FARSB (Phenylalanyl-tRNA synthetase subunit beta), Chlorocebus sabaeus [A0A0D9R626]

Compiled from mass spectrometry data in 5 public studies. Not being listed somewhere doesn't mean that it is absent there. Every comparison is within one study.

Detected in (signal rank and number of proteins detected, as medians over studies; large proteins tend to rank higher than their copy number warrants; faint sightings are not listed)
• COS-7 cells: rank 810 of 7900 (1 study)
• Vero E6 cells: rank 810 of 5100 (2 studies, 380 to 1200)
• Vero E6 cells (Chlorocebus sabaeus with Severe acute respiratory syndrome coronavirus 2): rank 800 of 4300 (4 studies, 350 to 1300)